== Homo sapiens CCT6A – T-complex protein 1 subunit zeta (entries 1 to 271 of 1356) ==

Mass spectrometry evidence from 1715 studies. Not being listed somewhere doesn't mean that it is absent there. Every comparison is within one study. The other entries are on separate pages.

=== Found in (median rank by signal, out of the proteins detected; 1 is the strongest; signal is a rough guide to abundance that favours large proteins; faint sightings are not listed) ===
  mammary epithelial and breast cancer cell lines; #28 of 4300 (1 study)
  low-grade serous ovarian cancer cells; #35 of 3400 (1 study)
  SaOS-2 cells; #45 of 5400 (2 studies, 38 to 52)
  1321N1 cells; #70 of 11000 (1 study)
  OV81.2 cells; #65 of 7200 (1 study)
  VL-17A cells; #60 of 6100 (1 study)
  MD55A3 cells; #69 of 7700 (1 study)
  Huh7 xenograft tumor (Homo sapiens with Mus musculus); #53 of 4400 (1 study)
  urothelial cells; #71 of 7500 (1 study)
  urothelial cells (Homo sapiens with BK polyomavirus); #72 of 7500 (1 study)
  renal proximal tubular epithelial cells (Homo sapiens with BK polyomavirus); #76 of 7500 (1 study)
  Flp-In 293 cells; #78 of 7700 (1 study)
  renal proximal tubular epithelial cells; #78 of 7500 (1 study)
  COR-L24 cells; #85 of 8500 (1 study)
  PLB-985 cells; #71 of 5900 (1 study)
  HEK293 Flp-In cells; #85 of 8400 (1 study)
  lymphoma cell lines; #90 of 9100 (1 study)
  293T cells (Homo sapiens with Severe acute respiratory syndrome coronavirus 2); #88 of 7600 (1 study)
  cancer cell lines; #85 of 6900 (2 studies, 63 to 110)
  giant cell tumor of bone cells; #87 of 7000 (1 study)
  Ramos cells; #71 of 4500 (5 studies, 58 to 180)
  HUVEC-CS cells; #82 of 5900 (1 study)
  EOL-1 cells; #83 of 5900 (1 study)
  NT2-D1 cells; #76 of 4800 (1 study)
  cultured cancer cells; #100 of 8300 (1 study)
  MOLT-4 cells; #86 of 5600 (2 studies, 78 to 94)
  HEL92.1.7 cells; #90 of 5800 (1 study)
  UM-UC-3 cells; #76 of 4100 (2 studies, 65 to 88)
  293T cells; #88 of 5400 (2 studies, 86 to 90)
  NALM-6 cells; #110 of 8100 (1 study)
  Ewing sarcoma xenograft tumors (Homo sapiens with Mus musculus); #92 of 5600 (1 study)
  C1R cells; #59 of 2200 (1 study)
  HCC827 cells; #84 of 4500 (2 studies, 23 to 150)
  SiHa cells (Homo sapiens with Human papillomavirus type 16); #79 of 3900 (1 study)
  KYSE-270 cells; #120 of 8300 (1 study)
  HCT116 cells; #92 of 5100 (34 studies, middle half 70 to 140)
  GP2d cells; #100 of 6200 (1 study)
  ME-1 cells; #98 of 5800 (1 study)
  NB4 cells; #90 of 4900 (2 studies, 84 to 97)
  osteosarcoma cells; #110 of 7100 (1 study)
  LS180 cells; #140 of 11000 (1 study)
  Jurkat cells; #93 of 5000 (20 studies, middle half 60 to 130)
  DAOY cells; #100 of 5900 (2 studies, 96 to 110)
  SK-MEL-239 cells; #91 of 4700 (1 study)
  OCI-AML5 cells; #100 of 5900 (1 study)
  LS1034 cells; #120 of 7900 (1 study)
  HL-60 cells; #91 of 4600 (6 studies, 58 to 710)
  SIG-M5 cells; #100 of 5800 (1 study)
  LM2 cells; #120 of 7400 (1 study)
  intestinal epithelial cell monolayers; #100 of 5500 (1 study)
  KG-1 cells; #100 of 6000 (1 study)
  WaGa cells (Homo sapiens with Merkel cell polyomavirus); #88 of 4200 (1 study)
  92-1 cells; #74 of 2900 (1 study)
  Panc 10.05 cells; #100 of 5500 (1 study)
  OECM-1 cells; #110 of 6700 (1 study)
  U1 cells (Homo sapiens with Human immunodeficiency virus 1); #110 of 6400 (1 study)
  oocytes; #60 of 1900 (1 study)
  Burkitt lymphoma tumor; #97 of 4900 (1 study)
  H4 neuroglioma cells; #82 of 3500 (1 study)
  LNCaP AI cells; #120 of 6700 (1 study)
  bone marrow reticulocytes; #59 of 1700 (1 study)
  MOLM-13 cells; #100 of 4800 (4 studies, 46 to 210)
  PL-21 cells; #110 of 5700 (1 study)
  fibroblasts (Homo sapiens with human cytomegalovirus); #120 of 6600 (1 study)
  SK-N-BE(2) cells (Homo sapiens with Human alphaherpesvirus 3); #110 of 5600 (1 study)
  Expi293F cells; #85 of 3400 (1 study)
  SKOV3-IP1 cells; #120 of 6300 (1 study)
  THP-1 cells (Homo sapiens with Semliki Forest virus); #100 of 4900 (1 study)
  MKL-1 cells (Homo sapiens with Merkel cell polyomavirus); #93 of 3900 (1 study)
  SW480 cells; #120 of 6500 (9 studies, middle half 100 to 180)
  Kasumi-1 cells; #100 of 4500 (3 studies, 65 to 150)
  TT cells; #140 of 8100 (1 study)
  OCI cells; #82 of 2900 (1 study)
  SeAx cells; #91 of 3500 (1 study)
  HMy2.C1R cells; #140 of 7700 (1 study)
  MDA-MB-468 cells; #120 of 5600 (5 studies, 100 to 240)
  HFFF-TERT fibroblasts (Homo sapiens with human cytomegalovirus); #120 of 5800 (1 study)
  H1299 cells; #130 of 7300 (3 studies, 120 to 150)
  CD4+CCR6+ T cells; #110 of 5000 (1 study)
  SKM-1 cells; #120 of 6000 (1 study)
  dermal microvascular endothelial cells; #130 of 6700 (2 studies, 97 to 160)
  enteroids; #130 of 6300 (1 study)
  PSN1 cells; #150 of 8900 (1 study)
  RD cells; #140 of 7700 (2 studies, 130 to 150)
  SW620 cells; #110 of 5000 (6 studies, 72 to 220)
  germinal vesicle oocytes; #120 of 6000 (1 study)
  colorectal cancer organoids; #110 of 4600 (4 studies, 87 to 280)
  SK-N-BE(2) cells; #130 of 6600 (2 studies, 94 to 170)
  HEK293T cells (Homo sapiens with Severe acute respiratory syndrome coronavirus 2); #120 of 5200 (1 study)
  T-REx-293 cells; #140 of 7100 (2 studies, 99 to 180)
  brainstem organoids; #90 of 3000 (1 study)
  K562 cells; #130 of 5900 (24 studies, middle half 99 to 180)
  embryoid bodies; #140 of 7200 (1 study)
  kidney tubular epithelial cells; #160 of 9200 (1 study)
  ERα-CALUX cells; #110 of 4700 (1 study)
  iPSC-derived midbrain progenitor cells; #140 of 6700 (1 study)
  iPSC-derived cardiac cells; #140 of 6800 (1 study)
  1BR3-hTERT cells; #140 of 7400 (1 study)
  dermal lymphatic endothelial cells; #120 of 4600 (1 study)
  iPSC-derived myoblasts; #130 of 5700 (1 study)
  reticulocytes; #58 of 1200 (1 study)
  RKO cells; #120 of 5200 (9 studies, middle half 110 to 290)
  Hep3B2.1-7 cells; #140 of 6600 (1 study)
  SET-2 cells; #130 of 5900 (1 study)
  KG-1a cells; #130 of 6000 (1 study)
  JeKo-1 cells; #130 of 5500 (1 study)
  OCI-AML2 cells; #130 of 5200 (2 studies, 110 to 140)
  SCC13 cells; #120 of 4400 (1 study)
  2-cell embryo; #140 of 6100 (1 study)
  induced pluripotent stem cells; #150 of 7000 (20 studies, middle half 110 to 190)
  colon cancer cells; #140 of 6100 (1 study)
  NB1 cells; #160 of 8300 (2 studies, 100 to 220)
  U-937 cells; #120 of 4900 (7 studies, 87 to 270)
  A375 cells; #130 of 5500 (15 studies, middle half 120 to 270)
  Ewing sarcoma cells; #150 of 7300 (1 study)
  H9 embryonic stem cells; #120 of 4600 (1 study)
  DLD-1 cells; #110 of 3800 (9 studies, middle half 98 to 140)
  HAP1 cells; #150 of 7100 (11 studies, middle half 96 to 170)
  A549 cells (Homo sapiens with Human adenovirus C serotype 5); #130 of 5600 (1 study)
  iPSC-derived dopaminergic neurons; #170 of 8800 (1 study)
  A549-ACE2 cells (Homo sapiens with Severe acute respiratory syndrome-related coronavirus); #140 of 5700 (1 study)
  HEK293T cells; #130 of 4900 (49 studies, middle half 86 to 200)
  WM239A cells; #160 of 7200 (1 study)
  trophectoderm-like cells; #170 of 8600 (1 study)
  ovarian clear cell carcinoma cells; #140 of 6100 (1 study)
  CD34+ hematopoietic stem/progenitor cells; #150 of 7000 (1 study)
  NCI-H838 cells; #100 of 3100 (1 study)
  MM6 cells; #140 of 5900 (1 study)
  SU.86.86 cells; #170 of 7900 (1 study)
  NCI-H1568 cells; #160 of 7200 (1 study)
  A549-ACE2 cells (Homo sapiens with Severe acute respiratory syndrome coronavirus 2); #140 of 5700 (3 studies, 50 to 410)
  A431/CCKBR cells; #110 of 3500 (1 study)
  MV4-11 cells; #150 of 6300 (6 studies, 100 to 260)
  A549-ACE2 cells; #140 of 5700 (3 studies, 45 to 360)
  MDA-MB-231-LM2 cells; #140 of 5600 (1 study)
  WPMY-1 cells; #100 of 3100 (1 study)
  HT-29 cells; #160 of 7100 (6 studies, 120 to 640)
  HBEC3-KT cells; #130 of 4600 (1 study)
  N/TERT keratinocytes; #130 of 4700 (1 study)
  NT2 cells; #150 of 6100 (2 studies, 63 to 240)
  ES-2 cells; #130 of 4800 (1 study)
  HEK293 cells; #140 of 5300 (52 studies, middle half 98 to 230)
  DKFZ-BT40 cells; #150 of 5600 (1 study)
  epithelial cells; #100 of 2900 (1 study)
  iPSC-derived astrocytes (Homo sapiens with JC polyomavirus); #170 of 7600 (1 study)
  LM3 cells; #140 of 5300 (1 study)
  BLM cells; #170 of 7700 (1 study)
  SD-1 cells; #150 of 5700 (1 study)
  KM12L4a cells; #150 of 5600 (1 study)
  SUM159PT cells; #150 of 5600 (6 studies, 120 to 230)
  pancreatic duct-like organoids; #140 of 5200 (2 studies, 120 to 170)
  embryonic stem cells; #170 of 7100 (6 studies, 83 to 200)
  HT-1080 cells; #140 of 5000 (5 studies, 79 to 190)
  HPNE cells; #140 of 4900 (1 study)
  CHP-212 cells; #88 of 1900 (1 study)
  PeTa cells; #120 of 3700 (1 study)
  THP-1 cells; #130 of 4400 (18 studies, middle half 110 to 160)
  SNU-423 cells; #160 of 6600 (1 study)
  SK-MEL-147 cells; #180 of 8000 (1 study)
  RMG-1 cells; #100 of 2500 (1 study)
  SH-SY5Y cells; #170 of 7100 (16 studies, middle half 110 to 230)
  GAMG cells; #170 of 7000 (2 studies, 89 to 250)
  breast cell lines; #100 of 2300 (1 study)
  MO3.13 cells; #92 of 2000 (3 studies, 61 to 150)
  Huh7 cells (Homo sapiens with SARS coronavirus); #170 of 6500 (1 study)
  cerebral organoids; #160 of 5700 (8 studies, middle half 130 to 290)
  THP-1 macrophages (Homo sapiens with Vaccinia virus); #180 of 7200 (1 study)
  SU-DIPGXIII cells; #110 of 2600 (1 study)
  U251 cells; #150 of 5400 (3 studies, 110 to 290)
  induced neurons; #160 of 5900 (5 studies, 120 to 930)
  RPE1 cells; #120 of 3000 (5 studies, 56 to 170)
  U-87 MG cells; #150 of 5200 (4 studies, 130 to 200)
  RS4;11 cells; #160 of 5800 (1 study)
  iPSC-derived neural cells; #190 of 8300 (1 study)
  blastocyst; #160 of 5800 (1 study)
  U2OS cells; #150 of 4800 (20 studies, middle half 130 to 210)
  tumor pericytes; #160 of 5600 (1 study)
  SF188 cells; #110 of 2800 (1 study)
  MelJuSo cells; #150 of 5000 (2 studies, 130 to 170)
  neural stem cells; #200 of 8400 (2 studies, 180 to 210)
  low-grade serous ovarian carcinoma cell lines; #160 of 5500 (1 study)
  HCCLM3 cells; #160 of 5800 (1 study)
  SUIT-2 cells; #100 of 2300 (2 studies, 70 to 140)
  T-ALL cells; #150 of 4800 (2 studies, 71 to 230)
  iPSC-derived neurons; #180 of 6800 (6 studies, 130 to 310)
  NCI-H1650 cells; #120 of 3300 (1 study)
  iPSC-derived neuronal cells; #190 of 7600 (1 study)
  Huh7 cells (Homo sapiens with Severe acute respiratory syndrome coronavirus 2); #170 of 5900 (2 studies, 140 to 190)
  BT12 cells; #100 of 2400 (1 study)
  A431 cells; #170 of 6200 (4 studies, 150 to 210)
  hESC-derived organoids; #180 of 7200 (1 study)
  A673 cells; #170 of 5900 (2 studies, 83 to 250)
  liver sinusoidal endothelial cells; #180 of 6800 (1 study)
  iPS cells; #130 of 3400 (5 studies, 110 to 520)
  H1792 cells; #120 of 2900 (1 study)
  WM-266-4 cells; #110 of 2500 (1 study)
  SK-MEL-28 cells; #190 of 7000 (2 studies, 140 to 230)
  Huh7 cells; #180 of 6500 (14 studies, middle half 120 to 270)
  OCI-AML3 cells; #150 of 4300 (3 studies, 90 to 160)
  SW1463 cells; #210 of 8600 (1 study)
  organotypic epidermis; #180 of 6700 (1 study)
  22Rv1 cells; #160 of 5100 (9 studies, middle half 120 to 260)
  MKN45 cells; #110 of 2400 (1 study)
  HaCaT cells (Homo sapiens with Human alphaherpesvirus 1); #170 of 5800 (1 study)
  KM12SM cells; #180 of 6700 (1 study)
  LUHMES cells; #160 of 4700 (2 studies, 75 to 240)
  cortical neurons; #110 of 2200 (1 study)
  SW1710 cells; #120 of 2500 (1 study)
  NCI-H1975 cells; #170 of 5500 (2 studies, 150 to 190)
  bone marrow mesenchymal stem cells; #140 of 4000 (3 studies, 120 to 460)
  Huh1 cells; #180 of 5900 (2 studies, 140 to 220)
  lentoid bodies; #220 of 8700 (1 study)
  KARPAS-45 cells; #130 of 3400 (1 study)
  OPM-2 cells; #210 of 8100 (1 study)
  T47D cells; #150 of 4300 (8 studies, middle half 130 to 180)
  BT-549 cells; #180 of 5900 (4 studies, 130 to 300)
  LNCaP-abl cells; #100 of 1900 (1 study)
  BxPC-3 cells; #120 of 2800 (4 studies, 120 to 140)
  luminal progenitor cells; #180 of 5800 (1 study)
  HCC1937 cells; #150 of 4100 (1 study)
  SCaBER cells; #170 of 5400 (1 study)
  KBM-7 cells; #210 of 7500 (1 study)
  SW1990 cells; #200 of 7000 (1 study)
  lymphoblastoid cells; #140 of 3600 (2 studies, 120 to 170)
  RPMI-8226 cells; #170 of 4900 (3 studies, 150 to 210)
  HFF-1 cells (Homo sapiens with Human betaherpesvirus 5); #170 of 5100 (1 study)
  bladder cancer cell lines; #170 of 4900 (1 study)
  HLE-B3 cells; #160 of 4600 (1 study)
  IMR-90 cells; #210 of 7500 (1 study)
  pluripotent stem cells; #180 of 5600 (1 study)
  HFFF2 cells (Homo sapiens with Human betaherpesvirus 5); #200 of 6800 (1 study)
  Mono-Mac-6 cells; #190 of 6000 (1 study)
  pluripotent stem cell-derived neurons; #160 of 4100 (1 study)
  IGROV1 cells; #180 of 5200 (1 study)
  PC-3 cells; #190 of 5800 (10 studies, middle half 150 to 240)
  UT-7 cells; #190 of 5900 (1 study)
  olfactory neuroepithelial cells; #130 of 2900 (1 study)
  A549 cells (Homo sapiens with Influenza B virus); #180 of 5300 (1 study)
  MCF10A cells; #140 of 3400 (11 studies, middle half 130 to 290)
  gastric cancer cell lines; #220 of 7500 (1 study)
  A549 cells (Homo sapiens with Simian adenovirus Y25 with Severe acute respiratory syndrome coronavirus 2); #200 of 6400 (1 study)
  mesangial cells; #210 of 6800 (1 study)
  MIA PaCa-2 cells; #180 of 5100 (13 studies, middle half 130 to 230)
  KM12C cells; #200 of 6800 (1 study)
  LP-1 cells; #220 of 8100 (1 study)
  MDA-MB-436 cells; #100 of 1600 (1 study)
  THP-1 macrophages; #160 of 4000 (10 studies, middle half 150 to 220)
  bone marrow stromal stem cells; #150 of 3700 (1 study)
  RC-K8 cells; #220 of 7800 (1 study)
  HMC3 cells; #230 of 8200 (1 study)
  Caco-2 cells (Homo sapiens with Severe acute respiratory syndrome coronavirus 2); #180 of 5100 (4 studies, 130 to 330)
  RT-112 cells; #130 of 2600 (2 studies, 120 to 140)
  cervical squamous cell carcinoma cells; #200 of 6300 (1 study)
  SUP-T1 cells; #130 of 2700 (2 studies, 120 to 140)
  T24 cells; #140 of 3000 (3 studies, 78 to 250)
  myoblasts (Homo sapiens with Zika virus); #150 of 3300 (1 study)
  HepAD38 cells; #170 of 4400 (1 study)
  PANC-1 cells; #160 of 3800 (10 studies, middle half 120 to 240)
  podocytes; #130 of 2700 (2 studies, 130 to 140)
  pericytes; #210 of 6500 (1 study)
  MOLT-16 cells; #150 of 3400 (1 study)
  CHLA-266 cells; #140 of 2700 (1 study)
  AC16 cells; #210 of 6500 (2 studies, 200 to 220)
  A549-hACE2 cells (Homo sapiens with Severe acute respiratory syndrome coronavirus 2); #210 of 6700 (1 study)
  A2780 cells; #220 of 7300 (3 studies, 200 to 350)
  activated CD4+ T cells; #150 of 3400 (1 study)
  H1688 cells; #120 of 2200 (1 study)
  A549-hACE2 cells; #220 of 6700 (1 study)
  naive T cells; #190 of 5400 (1 study)
  PNT1A cells; #190 of 5300 (1 study)
  A549 cells; #210 of 6200 (33 studies, middle half 170 to 310)